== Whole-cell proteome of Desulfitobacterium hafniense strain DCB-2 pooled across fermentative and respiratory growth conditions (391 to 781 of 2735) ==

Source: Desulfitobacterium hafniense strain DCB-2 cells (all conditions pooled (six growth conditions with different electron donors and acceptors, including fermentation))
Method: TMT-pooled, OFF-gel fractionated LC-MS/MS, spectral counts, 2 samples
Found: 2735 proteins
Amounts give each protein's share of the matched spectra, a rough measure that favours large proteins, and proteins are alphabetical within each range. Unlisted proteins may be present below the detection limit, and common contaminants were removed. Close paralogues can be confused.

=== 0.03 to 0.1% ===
accA Acetyl-coenzyme A carboxylase carboxyl transferase subunit alpha [B8FTK8]
addA ATP-dependent helicase/nuclease subunit A [B8FXD7]
addB ATP-dependent helicase/deoxyribonuclease subunit B [B8FXD8]
aroB 3-dehydroquinate synthase [B8FQ90]
cheB Protein-glutamate methylesterase/protein-glutamine glutaminase [B8FTR9]
coaBC Coenzyme A biosynthesis bifunctional protein CoaBC [B8FSC0]
coaX Type III pantothenate kinase [B8FZE5]
ddl D-alanine--D-alanine ligase [B8FWD5]
deoB Phosphopentomutase [B8FPN5]
der GTPase Der [B8G2P9]
Dhaf_0013 Pyridoxamine 5'-phosphate oxidase-related FMN-binding [B8FXX7]
Dhaf_0042 Periplasmic solute binding protein [B8FY06]
Dhaf_0050 DNA-directed DNA polymerase [B8FY14]
Dhaf_0062 PSP1 domain protein [B8FY26]
Dhaf_0078 Methyl-accepting chemotaxis sensory transducer with Cache sensor [B8FY42]
Dhaf_0079 Methyl-accepting chemotaxis sensory transducer with Cache sensor [B8FY43]
Dhaf_0088 Transcriptional regulator, GntR family [B8FY52]
Dhaf_0134 MazG family protein [B8FZC0]
Dhaf_0157 L-aspartate oxidase [B8FZE2]
Dhaf_0171 Arylsulfotransferase [B8FZF6]
Dhaf_0245 Uncharacterized protein [B8G0P4]
Dhaf_0250 FAD-dependent pyridine nucleotide-disulphide oxidoreductase [B8G0P9]
Dhaf_0254 Peptide-binding protein [B8G0Q3]
Dhaf_0257 4Fe-4S ferredoxin, iron-sulfur binding [B8G0Q6]
Dhaf_0259 4Fe-4S ferredoxin iron-sulfur binding domain protein [B8G0Q8]
Dhaf_0273 Prokaryotic membrane lipoprotein lipid attachment site profile [B8G0S2]
Dhaf_0292 Ferrous iron transport protein B [B8G0U1]
Dhaf_0294 2-dehydropantoate 2-reductase [B8G0U3]
Dhaf_0296 Proteinase inhibitor I4 serpin [B8G0U4]
Dhaf_0324 Transcriptional regulator, MarR family [B8G0X2]
Dhaf_0334 Methyltransferase type 11 [B8G0Y2]
Dhaf_0343 Periplasmic binding protein [B8G1N7]
Dhaf_0372 Nitroreductase [B8G1R6]
Dhaf_0393 PilT protein domain protein [B8G1T7]
Dhaf_0401 RNA methyltransferase, TrmH family, group 3 [B8G1U5]
Dhaf_0456 Oligopeptide/dipeptide ABC transporter, ATPase subunit [B8G200]
Dhaf_0457 Oligopeptide/dipeptide ABC transporter, ATPase subunit [B8G201]
Dhaf_0477 Alkyl hydroperoxide reductase F subunit [B8FTZ5]
Dhaf_0517 DUF1330 domain-containing protein [B8FUT8]
Dhaf_0556 Formiminotransferase-cyclodeaminase [B8FUX7]
Dhaf_0623 Uncharacterized protein [B8FV43]
Dhaf_0646 pPIWI-RE three-gene island domain-containing protein [B8FVS5]
Dhaf_0647 DUF3893 domain-containing protein [B8FVS6]
Dhaf_0648 AAA ATPase [B8FVS7]
Dhaf_0670 Chromosome segregation ATPase-like protein [B8FVU9]
Dhaf_0672 Uncharacterized protein [B8FVV1]
Dhaf_0711 Reductive dehalogenase [B8FVY9]
Dhaf_0719 60 kDa chaperonin [B8FVZ7]
Dhaf_0720 Cobalamin B12-binding domain protein [B8FVZ8]
Dhaf_0732 Trigger factor domain protein [B8FW10]
Dhaf_0735 60 kDa chaperonin [B8FW13]
Dhaf_0746 Ectoine/hydroxyectoine ABC transporter solute-binding protein [B8FW24]
Dhaf_0786 Band 7 protein [B8FWW4]
Dhaf_0797 Nicotinate phosphoribosyltransferase [B8FWX4]
Dhaf_0799 phosphoribosylaminoimidazolesuccinocarboxamide synthase [B8FWX6]
Dhaf_0833 YbbR family protein [B8FX10]
Dhaf_0860 FAD-dependent pyridine nucleotide-disulphide oxidoreductase [B8FX37]
Dhaf_0870 UspA domain protein [B8FX47]
Dhaf_0874 LemA family protein [B8FX51]
Dhaf_0882 Carbon monoxide dehydrogenase [B8FX59]
Dhaf_0896 GerMN domain-containing protein [B8FY72]
Dhaf_1013 Beta-lactamase domain protein [B8FYI6]
Dhaf_1037 DegT/DnrJ/EryC1/StrS aminotransferase [B8FZM3]
Dhaf_1103 Fumarate reductase/succinate dehydrogenase flavoprotein domain protein [B8FZT9]
Dhaf_1141 Uncharacterized protein [B8FZX6]
Dhaf_1146 O-acetylhomoserine/O-acetylserine sulfhydrylase [B8G0Z0]
Dhaf_1152 Phospho-2-dehydro-3-deoxyheptonate aldolase [B8G0Z6]
Dhaf_1155 FAD-dependent protein C-terminal domain-containing protein [B8G0Z9]
Dhaf_1164 UspA domain protein [B8G108]
Dhaf_1241 TRAP dicarboxylate transporter-DctP subunit [B8G183]
Dhaf_1244 Acetaldehyde dehydrogenase [B8G186]
Dhaf_1245 4-hydroxy-2-oxovalerate aldolase [B8G187]
Dhaf_1297 Precorrin-2 C20-methyltransferase [B8G235]
Dhaf_1300 Precorrin-3B C17-methyltransferase [B8G238]
Dhaf_1318 6-phosphogluconate dehydrogenase NAD-binding [B8G256]
Dhaf_1323 Endoribonuclease L-PSP [B8G261]
Dhaf_1337 Lysine 2,3-aminomutase YodO family protein [B8G275]
Dhaf_1342 Alanine racemase [B8G280]
Dhaf_1437 Hypoxanthine phosphoribosyltransferase [B8FNW6]
Dhaf_1487 ABC transporter related [B8FP14]
Dhaf_1508 Rhodanese domain protein [B8FP35]
Dhaf_1522 Homocitrate synthase [B8FP49]
Dhaf_1524 Uncharacterized protein [B8FP51]
Dhaf_1550 Efflux transporter, RND family, MFP subunit [B8FP75]
Dhaf_1555 Saccharopine dehydrogenase [B8FP80]
Dhaf_1556 Carboxynorspermidine decarboxylase [B8FP81]
Dhaf_1560 ABC transporter related [B8FP85]
Dhaf_1849 Ig domain protein group 2 domain protein [B8FQK0]
Dhaf_1945 ABC transporter related [B8FR70]
Dhaf_1947 ABC transporter substrate-binding protein [B8FR72]
Dhaf_1950 Molybdopterin oxidoreductase [B8FR75]
Dhaf_1983 4Fe-4S ferredoxin iron-sulfur binding domain protein [B8FRA8]
Dhaf_1984 Cobyrinic acid ac-diamide synthase [B8FRA9]
Dhaf_2042 AAA ATPase [B8FRU1]
Dhaf_2122 4Fe-4S ferredoxin iron-sulfur binding domain protein [B8FS20]
Dhaf_2186 CRISPR-associated HD domain protein [B8FSK9]
Dhaf_2262 Hemerythrin-like metal-binding protein [B8FST2]
Dhaf_2263 CheC domain protein [B8FST3]
Dhaf_2265 UvrABC system protein A [B8FST5]
Dhaf_2296 Extracellular solute-binding protein family 3 [B8FT93]
Dhaf_2313 Diguanylate cyclase/phosphodiesterase with PAS/PAC sensor(S) [B8FTB0]
Dhaf_2380 P-type Ca(2+) transporter [B8FTH5]
Dhaf_2382 Phosphatidylglycerol lysyltransferase C-terminal domain-containing protein [B8FTH7]
Dhaf_2391 Putative aminopeptidase [B8FTI6]
Dhaf_2403 Aminotransferase [B8FTJ7]
Dhaf_2470 ABC transporter related [B8FU84]
Dhaf_2482 Acetolactate synthase [B8FU96]
Dhaf_2494 DUF4317 family protein [B8FUA8]
Dhaf_2528 ABC transporter related [B8FUE1]
Dhaf_2545 Flavin reductase like domain-containing protein [B8FV63]
Dhaf_2583 Extracellular solute-binding protein family 1 [B8FVA1]
Dhaf_2588 NADPH-dependent FMN reductase [B8FVA6]
Dhaf_2652 HTH OST-type domain-containing protein [B8FW66]
Dhaf_2653 pyridoxal kinase [B8FW67]
Dhaf_2676 DNA topoisomerase (ATP-hydrolyzing) [B8FW90]
Dhaf_2734 Hydantoinase/oxoprolinase [B8FWE8]
Dhaf_2737 UPF0342 protein Dhaf_2737 [B8FWF1]
Dhaf_2741 Ni/Fe-hydrogenase, b-type cytochrome subunit [B8FWF5]
Dhaf_2761 Molybdopterin molybdenumtransferase [B8FWH4]
Dhaf_2767 Peptidase M42 family protein [B8FX72]
Dhaf_2777 UPF0182 protein Dhaf_2777 [B8FX82]
Dhaf_2779 Phosphodiester glycosidase domain-containing protein [B8FX84]
Dhaf_2781 Glyceraldehyde-3-phosphate dehydrogenase [B8FX86]
Dhaf_2788 Beta-lactamase domain protein [B8FX93]
Dhaf_2802 Substrate-binding region of ABC-type glycine betaine transport system [B8FXA7]
Dhaf_2808 Riboflavin biosynthesis protein RibD [B8FXB3]
Dhaf_2816 DegV family protein [B8FXC1]
Dhaf_2828 ABC transporter substrate-binding protein [B8FXD3]
Dhaf_2837 DUF4349 domain-containing protein [B8FXE2]
Dhaf_2849 ABC transporter related [B8FXF3]
Dhaf_2858 Probable butyrate:acetyl-CoA coenzyme A-transferase [B8FXG2]
Dhaf_2862 Electron transfer flavoprotein subunit beta [B8FXG6]
Dhaf_2863 Acyl-CoA dehydrogenase domain protein [B8FXG7]
Dhaf_2866 PAS modulated sigma54 specific transcriptional regulator, Fis family [B8FXH0]
Dhaf_2889 Metal-dependent carboxypeptidase [B8FXJ3]
Dhaf_2907 Trk system potassium uptake protein TrkA [B8FYK7]
Dhaf_2911 Cysteine-rich domain-containing protein [B8FYL1]
Dhaf_2923 Uncharacterized protein [B8FYM3]
Dhaf_2927 DEAD/DEAH box helicase domain protein [B8FYM7]
Dhaf_2928 DNA helicase RecQ [B8FYM8]
Dhaf_2943 Oligoendopeptidase, M3 family [B8FYP3]
Dhaf_2948 Aminotransferase class I and II [B8FYP8]
Dhaf_2969 Prokaryotic membrane lipoprotein lipid attachment site profile [B8FYR9]
Dhaf_2987 phospholipase D [B8FYT7]
Dhaf_2994 Cell division protein [B8FYU4]
Dhaf_2998 Periplasmic solute binding protein [B8FYU8]
Dhaf_3020 Binding-protein-dependent transport systems inner membrane component [B8FZY2]
Dhaf_3054 Phosphoribulokinase/uridine kinase [B8G016]
Dhaf_3056 5-carboxymethyl-2-hydroxymuconate Delta-isomerase [B8G018]
Dhaf_3058 Metal dependent phosphohydrolase [B8G020]
Dhaf_3073 DEAD/DEAH box helicase domain protein [B8G035]
Dhaf_3075 Phage shock protein A, PspA [B8G037]
Dhaf_3084 LUD domain-containing protein [B8G046]
Dhaf_3131 Cell divisionFtsK/SpoIIIE [B8G093]
Dhaf_3134 ABC transporter related [B8G096]
Dhaf_3138 Xanthine dehydrogenase [B8G0A0]
Dhaf_3139 Metal dependent phosphohydrolase [B8G0A1]
Dhaf_3141 Radical SAM domain protein [B8G0A3]
Dhaf_3145 FAD dependent oxidoreductase [B8G1B5]
Dhaf_3220 ABC transporter related [B8G1I7]
Dhaf_3233 Efflux transporter, RND family, MFP subunit [B8G1J9]
Dhaf_3242 Putative RNA methylase [B8G1K8]
Dhaf_3270 Nickel-dependent hydrogenase large subunit [B8G2D8]
Dhaf_3284 AAA+ ATPase domain-containing protein [B8G2F2]
Dhaf_3286 Adenosylcobinamide kinase [B8G2F4]
Dhaf_3288 Putative transcriptional regulator, GntR family [B8G2F6]
Dhaf_3290 Diguanylate cyclase [B8G2F8]
Dhaf_3291 Glycerate kinase [B8G2F9]
Dhaf_3309 AAA ATPase central domain protein [B8G2H7]
Dhaf_3341 Short-chain dehydrogenase/reductase SDR [B8G2K9]
Dhaf_3350 Radical SAM domain protein [B8G2L8]
Dhaf_3351 Delta-aminolevulinic acid dehydratase [B8G2L9]
Dhaf_3352 Mycofactocin maturase MftC [B8G2M0]
Dhaf_3356 precorrin-2 dehydrogenase [B8G2M4]
Dhaf_3358 ResB family protein [B8G2M6]
Dhaf_3361 Polyprenyl synthetase [B8G2M9]
Dhaf_3364 Polyprenyl synthetase [B8G2N2]
Dhaf_3378 Stage IV sporulation protein A [B8G2P6]
Dhaf_3391 L-lactate permease [B8G2Q9]
Dhaf_3394 Phospho-2-dehydro-3-deoxyheptonate aldolase [B8FPI0]
Dhaf_3404 GntR domain protein [B8FPJ0]
Dhaf_3405 GntR domain protein [B8FPJ1]
Dhaf_3447 Pyrimidine-nucleoside phosphorylase [B8FPN3]
Dhaf_3448 Purine nucleoside phosphorylase [B8FPN4]
Dhaf_3478 Methyl-accepting chemotaxis sensory transducer with Cache sensor [B8FQ35]
Dhaf_3483 DNA repair protein RecN [B8FQ40]
Dhaf_3495 Formiminotransferase-cyclodeaminase [B8FQ52]
Dhaf_3527 Twitching motility protein [B8FQ84]
Dhaf_3555 Type II secretion system protein E [B8FQB2]
Dhaf_3580 FeS cluster assembly scaffold protein NifU [B8FQR0]
Dhaf_3595 DNA mismatch repair protein MutS domain protein [B8FQS5]
Dhaf_3621 Preprotein translocase, YajC subunit [B8FQV1]
Dhaf_3672 Riboflavin biosynthesis protein [B8FR02]
Dhaf_3674 Phosphoesterase RecJ domain protein [B8FR04]
Dhaf_3739 Stage 0 sporulation protein A homolog [B8FRJ5]
Dhaf_3743 Proton-translocating NADH-quinone oxidoreductase, chain L [B8FRJ9]
Dhaf_3746 4Fe-4S ferredoxin iron-sulfur binding domain protein [B8FRK2]
Dhaf_3777 4Fe-4S ferredoxin, iron-sulphur binding, conserved site [B8FRN3]
Dhaf_3796 Extracellular solute-binding protein family 3 [B8FRQ2]
Dhaf_3818 Malonyl CoA-acyl carrier protein transacylase [B8FRS4]
Dhaf_3834 ATP-dependent DNA helicase RecG [B8FS62]
Dhaf_3838 Asp23/Gls24 family envelope stress response protein [B8FS66]
Dhaf_3867 Gamma-glutamyltransferase [B8FS95]
Dhaf_3885 Uroporphyrinogen decarboxylase (URO-D) domain-containing protein [B8FSB3]
Dhaf_3910 cysteine desulfurase [B8FSD7]
Dhaf_3954 site-specific DNA-methyltransferase (adenine-specific) [B8FSH9]
Dhaf_3955 Type I restriction enzyme endonuclease subunit [B8FSI0]
Dhaf_4009 Putative ATP-dependent helicase [B8FT03]
Dhaf_4034 Phosphate propanoyltransferase [B8FT28]
Dhaf_4040 Methyl-accepting chemotaxis sensory transducer [B8FT34]
Dhaf_4042 Uncharacterized protein [B8FT36]
Dhaf_4043 DivIVA family protein [B8FT37]
Dhaf_4074 Dihydrolipoyl dehydrogenase [B8FT67]
Dhaf_4088 Peptidase U62 modulator of DNA gyrase [B8FT81]
Dhaf_4098 Molybdopterin molybdenumtransferase [B8FTL5]
Dhaf_4103 4Fe-4S ferredoxin iron-sulfur binding domain protein [B8FTM0]
Dhaf_4126 Flagellar hook-length control protein [B8FTP3]
Dhaf_4142 CheC, inhibitor of MCP methylation / FliN fusion protein [B8FTQ8]
Dhaf_4143 Flagellar motor switch protein FliM [B8FTQ9]
Dhaf_4144 Flagellar protein FliL [B8FTR0]
Dhaf_4147 Peptidase C14, ICE, catalytic subunit p20, active site [B8FTR3]
Dhaf_4148 Flagellar assembly protein FliH [B8FTR4]
Dhaf_4149 Flagellar motor switch protein FliG [B8FTR5]
Dhaf_4172 Radical SAM domain protein [B8FTT8]
Dhaf_4173 Radical SAM domain protein [B8FTT9]
Dhaf_4180 Glycosyl transferase family 2 [B8FTU6]
Dhaf_4184 Cephalosporin hydroxylase [B8FTV0]
Dhaf_4190 Flagellar protein FlaG protein [B8FTV5]
Dhaf_4203 protein-glutamate O-methyltransferase [B8FTW8]
Dhaf_4206 Citrate lyase alpha chain [B8FTX1]
Dhaf_4218 Spore germination protein-like protein [B8FTY3]
Dhaf_4252 Putative pyruvate, phosphate dikinase regulatory protein [B8FUI8]
Dhaf_4268 Putative formate dehydrogenase formation protein FdhE [B8FUK3]
Dhaf_4279 Metal dependent phosphohydrolase [B8FUL4]
Dhaf_4322 Ferredoxin [B8FUQ7]
Dhaf_4348 Penicillin-binding protein 2 [B8FVF1]
Dhaf_4355 Aspartate ammonia-lyase [B8FVF8]
Dhaf_4359 Phosphate transport regulator [B8FVG2]
Dhaf_4360 tetrahydrofolate synthase [B8FVG3]
Dhaf_4375 Anthranilate synthase [B8FVH8]
Dhaf_4381 Cupin 2 conserved barrel domain protein [B8FVI4]
Dhaf_4386 Glycerol operon regulatory protein [B8FVI9]
Dhaf_4392 Metal dependent phosphohydrolase [B8FVJ5]
Dhaf_4397 Hydro-lyase, Fe-S type, tartrate/fumarate subfamily, alpha subunit [B8FVK0]
Dhaf_4418 Altronate dehydratase [B8FVM1]
Dhaf_4429 D-amino-acid transaminase [B8FVN2]
Dhaf_4431 Anti-sigma factor antagonist [B8FVN4]
Dhaf_4437 VanW family protein [B8FVP0]
Dhaf_4441 Transcriptional regulator, XRE family [B8FVP4]
Dhaf_4443 aminodeoxychorismate synthase [B8FVP6]
Dhaf_4448 Uncharacterized protein [B8FVQ1]
Dhaf_4463 NAD-dependent epimerase/dehydratase [B8FVR4]
Dhaf_4472 Glucose-1-phosphate thymidylyltransferase [B8FWH6]
Dhaf_4478 O-antigen polymerase [B8FWI1]
Dhaf_4479 Outer membrane efflux protein [B8FWI2]
Dhaf_4496 Glycosyl transferase group 1 [B8FWJ9]
Dhaf_4502 UDP-3-O-(3-hydroxymyristoyl)-like protein [B8FWK5]
Dhaf_4503 Oxidoreductase domain protein [B8FWK6]
Dhaf_4506 Putative cell wall binding repeat 2-containing protein [B8FWK9]
Dhaf_4514 UTP--glucose-1-phosphate uridylyltransferase [B8FWL7]
Dhaf_4516 Methyl-accepting chemotaxis sensory transducer [B8FWL9]
Dhaf_4519 GntR domain protein [B8FWM2]
Dhaf_4522 Transcriptional regulator, TetR family [B8FWM5]
Dhaf_4530 Acyl-CoA dehydrogenase domain protein [B8FWN3]
Dhaf_4551 ABC transporter related [B8FWQ4]
Dhaf_4560 Molybdenum ABC transporter, periplasmic molybdate-binding protein [B8FWR3]
Dhaf_4561 DNA binding domain protein, excisionase family [B8FWR4]
Dhaf_4575 Metal-binding protein [B8FWS8]
Dhaf_4608 Sigma54 specific transcriptional regulator, Fis family [B8FXK8]
Dhaf_4616 UspA domain protein [B8FXL6]
Dhaf_4621 Hydrogenase, Fe-only [B8FXM1]
Dhaf_4635 Transcriptional regulator, GntR family [B8FXN5]
Dhaf_4678 Efflux transporter, RND family, MFP subunit [B8FXS4]
Dhaf_4680 ATPase AAA-type core domain-containing protein [B8FXS6]
Dhaf_4711 Transposase [B8FXV5]
Dhaf_4719 RNA polymerase, sigma 54 subunit, RpoN [B8FXW3]
Dhaf_4728 Ig domain protein group 2 domain protein [B8FYX1]
Dhaf_4739 Carboxyl-terminal protease [B8FYY2]
Dhaf_4745 Transketolase domain protein [B8FYY8]
Dhaf_4752 Extracellular solute-binding protein family 3 [B8FYZ5]
Dhaf_4822 UDP-N-acetylglucosamine 2-epimerase (non-hydrolyzing) [B8FZ65]
Dhaf_4828 Sugar-phosphate isomerase, RpiB/LacA/LacB family [B8FZ71]
Dhaf_4841 Stage 0 sporulation protein A homolog [B8FZ84]
Dhaf_4842 Alanine racemase [B8FZ85]
Dhaf_4874 ATPase [B8G0D2]
Dhaf_4884 Amino acid carrier protein [B8G0E2]
Dhaf_4886 Hydrolase [B8G0E4]
Dhaf_4890 Microcompartments protein [B8G0E8]
Dhaf_4911 Transcriptional regulator, LysR family [B8G0G9]
Dhaf_4913 Coenzyme F420:L-glutamate ligase-like domain-containing protein [B8G0H1]
Dhaf_4915 2-alkenal reductase [B8G0H3]
Dhaf_4918 Trimethylamine-N-oxide reductase (Cytochrome c) [B8G0H6]
Dhaf_4919 Radical SAM domain protein [B8G0H7]
Dhaf_4923 ABC transporter related [B8G0I1]
Dhaf_4929 Replicative DNA helicase [B8G0I7]
Dhaf_4953 ParB-like partition protein [B8G0K9]
Dhaf_4959 60 kDa inner membrane insertion protein [B8G0L5]
dnaA Chromosomal replication initiator protein DnaA [B8FXW6]
dnaG DNA primase [B8FTY2]
dnaJ Chaperone protein DnaJ [B8FUN3]
dsdA Probable D-serine dehydratase [B8FYJ5]
dxs 1-deoxy-D-xylulose-5-phosphate synthase [B8FQ45]
efp Elongation factor P [B8FQ76]
era GTPase Era [B8FUL0]
flgK Flagellar hook-associated protein 1 [B8FTW0]
flhA Flagellar biosynthesis protein FlhA [B8FTQ1]
ftsE Cell division ATP-binding protein FtsE [B8FYY5]
ftsY Signal recognition particle receptor FtsY [B8FRM3]
gcvPB Probable glycine dehydrogenase (decarboxylating) subunit 2 [B8FT30]
glmE Glutamate mutase epsilon subunit [B8FVK4]
glmM Phosphoglucosamine mutase [B8FX12]
glmU Bifunctional protein GlmU [B8FY55]
glyQ Glycine--tRNA ligase alpha subunit [B8FUJ1]
gpmI 2,3-bisphosphoglycerate-independent phosphoglycerate mutase [B8FXW0]
gpsA Glycerol-3-phosphate dehydrogenase [B8G2P7]
grpE Protein GrpE [B8FUN5]
hemA Glutamyl-tRNA reductase [B8G2M3]
hflX GTPase HflX [B8FWD8]
hfq RNA-binding protein Hfq [B8FWE3]
hisD Histidinol dehydrogenase [B8FP19]
hisS Histidine--tRNA ligase [B8FQR7]
hpf Ribosome hibernation promoting factor [B8FYZ1]
hslO 33 kDa chaperonin [B8FS68]
ilvE Branched-chain-amino-acid aminotransferase [B8FU94]
infC Translation initiation factor IF-3 [B8FZK0]
ispG 4-hydroxy-3-methylbut-2-en-1-yl diphosphate synthase (flavodoxin) [B8FR29]
larC Pyridinium-3,5-bisthiocarboxylic acid mononucleotide nickel insertion protein [B8G2K7]
leuA 2-isopropylmalate synthase [B8FYI5]
leuB 3-isopropylmalate dehydrogenase [B8FUA1]
ligA DNA ligase [B8FP44]
mcsB Protein-arginine kinase [B8G1T2]
mfd Transcription-repair-coupling factor [B8FZB7]
mnmE tRNA modification GTPase MnmE [B8G0L3]
moaC Cyclic pyranopterin monophosphate synthase [B8FNT2]
mtnA Methylthioribose-1-phosphate isomerase [B8FRM1]
murC UDP-N-acetylmuramate--L-alanine ligase [B8FWX9]
murF UDP-N-acetylmuramoyl-tripeptide--D-alanyl-D-alanine ligase [B8FT60]
mutL DNA mismatch repair protein MutL [B8FWE6]
mutM Formamidopyrimidine-DNA glycosylase [B8FU83]
nadA Quinolinate synthase [B8FY93]
nadE NH(3)-dependent NAD(+) synthetase [B8FWX5]
nnrD Bifunctional NAD(P)H-hydrate repair enzyme [B8G279]
nuoB NADH-quinone oxidoreductase subunit B [B8FRK6]
nusB Transcription antitermination protein NusB [B8FQ61]
nusG Transcription termination/antitermination protein NusG [B8G1U9]
pdxS Pyridoxal 5'-phosphate synthase subunit PdxS [B8FZR3]
pepT Peptidase T [B8G1J0]
pfkA ATP-dependent 6-phosphofructokinase [B8FUE2]
pgi Glucose-6-phosphate isomerase [B8G1G1]
pheA Prephenate dehydratase [B8G013]
pheS Phenylalanine--tRNA ligase alpha subunit [B8G0L8]
polC DNA polymerase III PolC-type [B8FYI4]
potA Spermidine/putrescine import ATP-binding protein PotA [B8FV98]
prfA Peptide chain release factor 1 [B8FZ76]
prfB Peptide chain release factor 2 [B8FYY9]
prfC Peptide chain release factor 3 [B8G1M0]
proA Gamma-glutamyl phosphate reductase [B8FUB6]
prs Ribose-phosphate pyrophosphokinase [B8FY56]
purC Phosphoribosylaminoimidazole-succinocarboxamide synthase [B8FP01]
purD Phosphoribosylamine--glycine ligase [B8FP07]
purF Amidophosphoribosyltransferase [B8FP02]
purM Phosphoribosylformylglycinamidine cyclo-ligase [B8FP03]
pyrB Aspartate carbamoyltransferase catalytic subunit [B8FT13]
pyrR Bifunctional protein PyrR [B8FT14]
radA DNA repair protein RadA [B8G1T4]
rbfA Ribosome-binding factor A [B8FR05]
rimO Ribosomal protein uS12 methylthiotransferase RimO [B8G086]
rnc Ribonuclease 3 [B8FRR9]
rph Ribonuclease PH [B8FVJ2]
rplI Large ribosomal subunit protein bL9 [B8G0I9]
rplR Large ribosomal subunit protein uL18 [B8G1Y2]
rplU Large ribosomal subunit protein bL21 [B8FUS3]
rplW Large ribosomal subunit protein uL23 [B8G1W8]
rpmA Large ribosomal subunit protein bL27 [B8FUS1]
rpmC Large ribosomal subunit protein uL29 [B8G1X4]
rpmD Large ribosomal subunit protein uL30 [B8G1Y4]
rpsE Small ribosomal subunit protein uS5 [B8G1Y3]
rpsO Small ribosomal subunit protein uS15 [B8FR01]
rqcH Rqc2 homolog RqcH [B8FSE3]
rsmG Ribosomal RNA small subunit methyltransferase G [B8G0L1]
rsmH Ribosomal RNA small subunit methyltransferase H [B8FT64]
sbcD Nuclease SbcCD subunit D [B8FW37]
secY Protein translocase subunit SecY [B8G1Y6]
sigA RNA polymerase sigma factor SigA [B8FTY1]
topA DNA topoisomerase 1 [B8FRH3]
tpiA Triosephosphate isomerase [B8FXW1]
trpB Tryptophan synthase beta chain [B8FVH6]
tyrS Tyrosine--tRNA ligase [B8G0N6]
upp Uracil phosphoribosyltransferase [B8FZ68]
whiA Probable cell division protein WhiA [B8FXW4]
xseA Exodeoxyribonuclease 7 large subunit [B8FQ50]